**Tb927.10.13950, tubulin-specific chaperone, putative in Trypanosoma brucei**

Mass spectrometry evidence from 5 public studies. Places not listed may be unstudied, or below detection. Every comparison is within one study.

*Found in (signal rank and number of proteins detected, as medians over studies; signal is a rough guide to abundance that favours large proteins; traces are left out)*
* bloodstream form	rank 1000 of 3900 (1 study)
* cultured cells	rank 1200 of 3700 (4 studies, 1000 to 1400)

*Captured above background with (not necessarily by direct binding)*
* streptavidin pull-downs from Trypanosoma brucei bloodstream forms; CARP3-BirA* proximity labelling vs control: quantified only in CARP3-BirA* (n=3)